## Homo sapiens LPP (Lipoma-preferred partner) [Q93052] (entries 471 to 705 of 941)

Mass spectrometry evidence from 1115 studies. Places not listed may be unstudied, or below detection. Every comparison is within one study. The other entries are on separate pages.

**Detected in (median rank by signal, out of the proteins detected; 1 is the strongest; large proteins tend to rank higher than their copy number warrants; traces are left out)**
gastric cancer cell lines; rank 2400 of 7500 (1 study)
HepaRG cells; rank 1300 of 2200 (2 studies, 1100 to 1500)
SW48 cells; rank 1600 of 3400 (1 study)
HepG2 cells; rank 2200 of 6000 (20 studies, middle half 1800 to 2600)
LM3 cells; rank 2100 of 5300 (1 study)
prostate cancer cells; rank 2800 of 9600 (1 study)
proximal tubular epithelial cells; rank 2300 of 6400 (1 study)
SK-MEL-2 cells; rank 2300 of 6600 (1 study)
MNT-1 cells; rank 2200 of 5800 (2 studies, 2100 to 2300)
H1944 cells; rank 1500 of 2700 (1 study)
SW480 and SW620 cells; rank 1700 of 3700 (1 study)
valve interstitial cells; rank 2500 of 7600 (1 study)
HGEK-16 gingival keratinocytes (Homo sapiens with Aggregatibacter actinomycetemcomitans); rank 1700 of 3300 (1 study)
soleus muscle; rank 2000 of 4700 (2 studies, 1600 to 2400)
skeletal muscle myotubes; rank 1700 of 3400 (2 studies, 1200 to 2200)
glioma stem cells; rank 2700 of 8500 (2 studies, 2400 to 2900)
HLE-B3 cells; rank 2000 of 4600 (1 study)
NB1 cells; rank 2700 of 8300 (2 studies, 2000 to 3300)
epidermis; rank 1300 of 1900 (1 study)
HFE145 cells; rank 1400 of 2400 (1 study)
BLM cells; rank 2600 of 7700 (1 study)
brainstem; rank 1900 of 4000 (1 study)
dorsolateral prefrontal cortex; rank 1600 of 2800 (1 study)
A549-ACE2 cells (Homo sapiens with Severe acute respiratory syndrome coronavirus 2); rank 2200 of 5700 (3 studies, 980 to 2600)
HGEK-16 gingival keratinocytes (Homo sapiens with Aggregatibacter aphrophilus); rank 1700 of 3300 (1 study)
pancreatic islets; rank 2000 of 4700 (3 studies, 440 to 2800)
HepAD38 cells; rank 2000 of 4400 (1 study)
A431 cells; rank 2700 of 7900 (3 studies, 2100 to 3200)
HGEK-16 gingival keratinocytes; rank 1700 of 3100 (1 study)
neural stem cells; rank 2700 of 8400 (2 studies, 2600 to 2900)
Ishikawa cells; rank 2200 of 5400 (2 studies, 850 to 3600)
CD4+CCR6+ T cells; rank 2100 of 5000 (1 study)
patient-derived tumoroids; rank 2500 of 6600 (1 study)
ERα-CALUX cells; rank 2100 of 4700 (1 study)
type 1 skeletal muscle fibers; rank 1300 of 1900 (1 study)
RKO cells; rank 2300 of 5900 (7 studies, 1700 to 3300)
Burkitt lymphoma tumor; rank 2100 of 4900 (1 study)
medulloblastoma tumor; rank 2800 of 8300 (1 study)
thrombus; rank 1500 of 2300 (1 study)
MKN45 cells; rank 1500 of 2400 (1 study)
bone marrow plasma cells; rank 1600 of 2800 (1 study)
hippocampus; rank 2000 of 4100 (2 studies, 1400 to 2600)
MIA PaCa-2 cells; rank 2400 of 6100 (8 studies, middle half 1800 to 2900)
white matter; rank 2200 of 5200 (2 studies, 2000 to 2400)
colon cancer cells; rank 2400 of 6100 (1 study)
SH-SY5Y cells; rank 2900 of 8400 (3 studies, 2100 to 4100)
circulating osteoprogenitor cells; rank 1700 of 2900 (1 study)
LS174T cells; rank 2200 of 4700 (2 studies, 1700 to 2600)
Hs 578T cells; rank 2400 of 5600 (2 studies, 2100 to 2600)
cervical squamous cell carcinoma cells; rank 2500 of 6300 (1 study)
HCT116 cells; rank 2400 of 5900 (26 studies, middle half 1900 to 3600)
MFM223 and MDA-MB-231 cells; rank 2700 of 6900 (1 study)
HT-29 cells; rank 2900 of 8300 (4 studies, 2700 to 4800)
high-grade glioma; rank 2200 of 4600 (1 study)
Hs 766T cells; rank 1700 of 2700 (1 study)
CD34+ hematopoietic stem/progenitor cells; rank 2700 of 7000 (1 study)
UMRC-2 cells; rank 1600 of 2400 (1 study)
cerebral organoids; rank 2600 of 6500 (6 studies, 1900 to 4000)
Huh7 cells (Homo sapiens with Severe acute respiratory syndrome coronavirus 2); rank 2500 of 5900 (2 studies, 1000 to 4000)
H1975 cells; rank 1800 of 3000 (1 study)
SK-N-BE(2) cells; rank 2700 of 6800 (2 studies, 2300 to 3100)
SU.86.86 cells; rank 2900 of 7900 (1 study)
NCI-H660 cells; rank 3200 of 9500 (1 study)
cerebral cortex; rank 2500 of 5600 (3 studies, 2300 to 2700)
QH cells; rank 2000 of 3500 (1 study)
ChiPS4 cells; rank 2000 of 3900 (1 study)
iPSC-derived midbrain dopaminergic neurons; rank 2700 of 6800 (2 studies, 2400 to 3100)
UPMD2 cells; rank 1900 of 3200 (1 study)
NCI-H1975 cells; rank 2500 of 5500 (2 studies, 1700 to 3200)
RD cells; rank 2900 of 7700 (2 studies, 2900 to 3000)
anterior lens capsule; rank 2500 of 5500 (1 study)
NUGC-4 cells; rank 1600 of 2300 (1 study)
Ramos cells; rank 2700 of 6600 (3 studies, 2500 to 2900)
trophectoderm-like cells; rank 3100 of 8600 (1 study)
UM-UC-3 cells; rank 2200 of 4100 (2 studies, 2000 to 2300)
KYSE-270 cells; rank 3100 of 8300 (1 study)
SW480 cells; rank 2900 of 7400 (6 studies, 2000 to 3600)
iPSC-derived microglia; rank 2700 of 6500 (3 studies, 1300 to 4200)
HSMM-C3 cells; rank 2200 of 4100 (1 study)
T47D cells; rank 2600 of 5700 (4 studies, 1500 to 3500)
cultured cancer cells; rank 3100 of 8300 (1 study)
KM12C cells; rank 2800 of 6800 (1 study)
pleura; rank 2600 of 5500 (1 study)
OCI-Ly1 cells; rank 3100 of 7900 (1 study)
RMG-1 cells; rank 1800 of 2500 (1 study)
T cells; rank 2300 of 4200 (2 studies, 1800 to 2700)
occipital cortex; rank 2200 of 3800 (1 study)
LN-229 cells; rank 1900 of 2900 (1 study)
THP-1 cells (Homo sapiens with Semliki Forest virus); rank 2500 of 4900 (1 study)
A375 cells; rank 2800 of 6100 (10 studies, middle half 2300 to 3500)
HEK293 cells; rank 3000 of 7100 (29 studies, middle half 2500 to 4000)
Huh7 cells (Homo sapiens with SARS coronavirus); rank 2900 of 6500 (1 study)
ES-2 cells; rank 2500 of 4800 (1 study)
Caki-2 cells; rank 2100 of 3300 (1 study)
A1847 cells; rank 2400 of 4400 (1 study)
H4 neuroglioma cells; rank 2100 of 3500 (1 study)
lung microvascular endothelial cells; rank 2500 of 4600 (1 study)
MEL202 R625G-DEG cells; rank 3200 of 7900 (1 study)
memory T cells; rank 2700 of 5500 (1 study)
GP2d cells; rank 2900 of 6200 (1 study)
HFF cells infected with parasites (Toxoplasma gondii with Homo sapiens); rank 2300 of 4000 (1 study)
OVCAR-8 cells; rank 2900 of 6300 (2 studies, 2500 to 3300)
chronic lymphocytic leukemia cells; rank 2300 of 3800 (3 studies, 1600 to 2400)
143B cells; rank 2500 of 4500 (1 study)
NT2-D1 cells; rank 2600 of 4800 (1 study)
MDA-MB-231-LM2 cells; rank 2800 of 5600 (1 study)
cerebellum; rank 2300 of 3800 (3 studies, 1700 to 2300)
PEO1 cells; rank 3000 of 6300 (1 study)
A549-ACE2 cells; rank 2800 of 5700 (3 studies, 990 to 2900)
neural progenitor cells; rank 3200 of 7500 (2 studies, 1900 to 4600)
macrophages; rank 2300 of 3900 (1 study)
frontal cortex; rank 2300 of 3700 (4 studies, 760 to 4000)
HCC1937 cells; rank 2400 of 4100 (1 study)
RS4;11 cells; rank 2900 of 5800 (1 study)
premotor cortex; rank 2300 of 3700 (1 study)
OKF6/TERT1 cells; rank 2500 of 4100 (1 study)
pluripotent stem cells; rank 2900 of 5600 (1 study)
SK-HEP-1 cells; rank 2400 of 3600 (1 study)
KM12 cells; rank 3200 of 6700 (1 study)
C3A cells; rank 2300 of 3400 (1 study)
Jurkat cells; rank 3200 of 6800 (11 studies, middle half 2200 to 3900)
hepatocyte-like cells; rank 2300 of 3300 (1 study)
BxPC-3 cells; rank 2300 of 3300 (3 studies, 1600 to 2300)
A375R cells; rank 3000 of 5600 (1 study)
QBI-293 cells; rank 3300 of 7000 (1 study)
MDA-MB-468 cells; rank 3200 of 6700 (3 studies, 1500 to 3700)
KM12SM cells; rank 3200 of 6700 (1 study)
brain; rank 2800 of 5100 (3 studies, 2500 to 3500)
mobilized peripheral blood CD34+ cells; rank 3600 of 8300 (1 study)
stem cell-derived cerebral organoids; rank 3000 of 5600 (1 study)
leukemic stem/progenitor cells; rank 3600 of 7800 (1 study)
U1 cells (Homo sapiens with Human immunodeficiency virus 1); rank 3200 of 6400 (1 study)
skull bone marrow; rank 2700 of 4300 (1 study)
hippocampal graft (Homo sapiens with Mus musculus); rank 3600 of 7600 (1 study)
HEK293 Flp-In cells; rank 3800 of 8400 (1 study)
MM1 cells; rank 3200 of 5900 (1 study)
OCI-AML3 cells; rank 3000 of 5200 (2 studies, 2500 to 3500)
AML cells; rank 3200 of 6000 (3 studies, 2600 to 4600)
LOUCY cells; rank 2500 of 3600 (1 study)
Ewing sarcoma cells; rank 3600 of 7300 (1 study)
NALM-6 cells; rank 3800 of 8100 (1 study)
iPSC-derived neurons; rank 3500 of 6900 (5 studies, 1200 to 5100)
naive pluripotent stem cells; rank 2800 of 4300 (1 study)
IMR-90 cells; rank 3700 of 7500 (1 study)
THP-1 cells; rank 3300 of 6000 (9 studies, middle half 2600 to 3500)
T-REx-293 cells; rank 3600 of 7100 (2 studies, 2200 to 5000)
HEK293T cells; rank 3600 of 7000 (18 studies, middle half 3200 to 4200)
HEK293A cells; rank 2900 of 4400 (1 study)
intermediate monocytes; rank 2800 of 4100 (1 study)
Ewing sarcoma xenograft tumors (Homo sapiens with Mus musculus); rank 3200 of 5600 (1 study)
MelJuSo cells; rank 3600 of 6700 (1 study)
U-937 cells; rank 3500 of 6400 (3 studies, 3500 to 3800)
MEG-01 cells; rank 3800 of 7300 (2 studies, 2700 to 4900)
MOLT-4 cells; rank 3300 of 5600 (2 studies, 2900 to 3800)
induced neurons; rank 3800 of 7000 (4 studies, 2200 to 5100)
OV231 cells; rank 3800 of 7200 (1 study)
D283 Med cells; rank 4600 of 9600 (1 study)
lymphoma cell lines; rank 4500 of 9100 (1 study)
midbrain organoids; rank 3700 of 6300 (1 study)
Flp-In 293 cells; rank 4100 of 7700 (1 study)
PL-21 cells; rank 3600 of 5700 (1 study)
SET-2 cells; rank 3700 of 5900 (1 study)
blastocyst; rank 3600 of 5800 (1 study)
Mono-Mac-6 cells; rank 3700 of 6000 (1 study)
MV4-11 cells; rank 4100 of 7400 (3 studies, 4000 to 4500)
HEK293T cells (Homo sapiens with Severe acute respiratory syndrome coronavirus 2); rank 3600 of 5200 (1 study)
MM6 cells; rank 3800 of 5900 (1 study)
telencephalic organoids; rank 3800 of 5900 (1 study)
substantia nigra; rank 3600 of 5200 (1 study)
ML-2 cells; rank 3800 of 5800 (1 study)
Huh7 cells (Homo sapiens with MERS coronavirus); rank 4100 of 6900 (1 study)
SW1463 cells; rank 4700 of 8600 (1 study)
naive T cells; rank 3700 of 5400 (1 study)
KBM-7 cells; rank 4600 of 7500 (1 study)
RC-K8 cells; rank 4700 of 7800 (1 study)
293T cells (Homo sapiens with Severe acute respiratory syndrome coronavirus 2); rank 4700 of 7600 (1 study)
SKM-1 cells; rank 4200 of 6000 (1 study)
OPM-2 cells; rank 4900 of 8100 (1 study)
293T cells; rank 4700 of 7600 (1 study)
prefrontal cortex; rank 5000 of 8500 (1 study)
KCNR cells; rank 5100 of 8700 (1 study)
HAP1 cells; rank 4700 of 7200 (7 studies, 2900 to 5800)
SEM cells; rank 5000 of 8100 (1 study)
Mast97 cells; rank 5300 of 8700 (1 study)
TEX cells; rank 4700 of 6800 (1 study)
iPSC-derived neural cells; rank 5400 of 8300 (1 study)
PSN1 cells; rank 5700 of 8900 (1 study)

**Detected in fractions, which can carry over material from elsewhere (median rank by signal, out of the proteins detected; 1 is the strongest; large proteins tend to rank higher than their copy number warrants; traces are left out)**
aorta, heparin cation exchange peak; rank 120 of 1900 (1 study)
aorta, whole extract; rank 100 of 1200 (1 study)
cerebral cortex, microvessels; rank 300 of 6100 (1 study)
aorta, anion exchange late peak; rank 130 of 1200 (1 study)
aorta, anion exchange early peak; rank 140 of 1200 (1 study)
podocytes, integrin adhesion complexes; rank 76 of 320 (1 study)
fibroblasts, cytosol; rank 350 of 6100 (1 study)
fibroblasts, cytosol (Homo sapiens with Murine respirovirus); rank 370 of 5900 (1 study)
seminal plasma, extracellular vesicles; rank 240 of 2200 (1 study)
placenta, extracellular matrix; rank 190 of 1100 (1 study)
pancreatic cancer cell lines, cell surface; rank 380 of 3600 (1 study)
iPSC-derived astrocytes, extracellular vesicles; rank 420 of 3600 (1 study)
foreskin fibroblasts, cytoplasm; rank 580 of 5900 (1 study)
virions (Human betaherpesvirus 5 with Homo sapiens); rank 380 of 2300 (2 studies, 300 to 460)
appendix, lysosome-enriched fraction; rank 400 of 2100 (1 study)
iPSC-derived astrocytes, extracellular vesicles (Homo sapiens with JC polyomavirus); rank 560 of 3600 (1 study)
iPSC-derived cardiac fibroblast matrix, decellularized extracellular matrix; rank 860 of 5700 (1 study)
myotubes, culture medium; rank 600 of 2500 (1 study)
engineered vascular tissue, ECM-enriched extract (guanidine); rank 1100 of 7800 (1 study)
glioblastoma cells, culture medium; rank 660 of 2400 (1 study)
trophectoderm stem cells, extracellular vesicles; rank 670 of 2300 (1 study)
fibroblasts, organelles (Homo sapiens with Murine respirovirus); rank 1300 of 6700 (1 study)
angular gyrus, sarkosyl-insoluble fraction; rank 1400 of 7500 (1 study)
engineered vascular tissue, soluble extract; rank 1500 of 8100 (1 study)
cancer-associated fibroblasts, culture medium; rank 1100 of 4100 (1 study)
fibroblasts, organelles; rank 1400 of 6700 (1 study)
fibroblasts, nucleus; rank 1400 of 6600 (1 study)
fibroblasts, nucleus (Homo sapiens with Murine respirovirus); rank 1500 of 6600 (1 study)
A549 cells, early endosomes (Homo sapiens with Influenza A virus); rank 1800 of 7400 (1 study)

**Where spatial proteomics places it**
cytosol; U2OS cells, HFFF2 cells, HEK293 cells, SGBS adipocytes, SGBS preadipocytes, iPSC-CMs, A549 cells
cytoplasm; MRC-5 cells, fibroblasts, liver

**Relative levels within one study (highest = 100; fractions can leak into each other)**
kidney cancer cell lines 100, prostate cancer cell lines 83, autonomic ganglia cancer cell lines 71, liver cancer cell lines 68, down to bone cancer cell lines 32
HCC1937 cells 100, MDA-MB-231 cells 89, HCC1599 cells 63, MDA-MB-453 cells 60, down to HCC2157 cells 50
hepatic stellate cells 100, liver sinusoidal endothelial cells 76, hepatocytes 60, Kupffer cells 14
foreskin fibroblasts 100, embryoid bodies 49, induced pluripotent stem cells 43
induced pluripotent stem cells 100, HT-29 cells 60, RKO cells 50
Caki-1 cells 100, ACHN cells 80, A-498 cells 68, ECRF24 cells 38, down to Caki-2 cells 17
RS4;11 cells 100, MM1 cells 95, THP-1 cells 79, OCI-AML3 cells 72, down to Kasumi-1 cells 8
RPMI-7951 cells 100, G-361 cells 75, SK-MEL-1 cells 71, SH-4 cells 68, down to A375 cells 41
COG-LL-394h cells 100, MHH-CALL-4 cells 91, TMD5 cells 85, SUP-B15 cells 72, down to CCRF-SB cells 20
TT cells 100, SU.86.86 cells 46, KYSE-270 cells 39
foreskin fibroblasts 100, embryonic stem cells 36, 2102Ep cells 3
iPSC-derived endothelial cells 100, HUVEC 61, induced pluripotent stem cells 14
SK-N-AS cells 100, CAL-33 cells 99, Jurkat cells 27, HEK293T cells 15
RPE1 cells 100, U2OS cells 52, HCT116 cells 27, HEK293T cells 14
SNU-387 cells 100, HepG2 cells 64, HLF cells 63, HuH-6 cells 61, down to HLE cells 38
LPS141 cells 100, SK-MEL-147 cells 76, A431 cells 49, NCI-H2030 cells 49, down to Jurkat cells 13
cancer-associated fibroblasts culture medium 100, colorectal cancer cell lines culture medium 65, pancreatic cancer cell lines culture medium 58, lung cancer cell lines culture medium 55